ZEAMMB73_Zm00001d036161 (Coatomer subunit beta') in Zea mays [A0A1D6LKZ5]

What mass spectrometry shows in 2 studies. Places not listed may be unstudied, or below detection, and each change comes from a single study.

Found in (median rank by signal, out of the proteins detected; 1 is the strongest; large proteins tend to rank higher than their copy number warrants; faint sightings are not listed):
root [rank 1000 of 5200 (1 study)]

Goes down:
roots of greenhouse-grown maize plants inoculated with Andropogon virginicus soil rhizobiota | live vs autoclaved Andropogon inoculum, both under ambient moisture | 2.3x (n=3)
roots of maize seedlings (var. Dekalb 7815) grown in CaCl2 solution | Herbaspirillum seropedicae HRC54 inoculation vs uninoculated | 6.2x (n=3)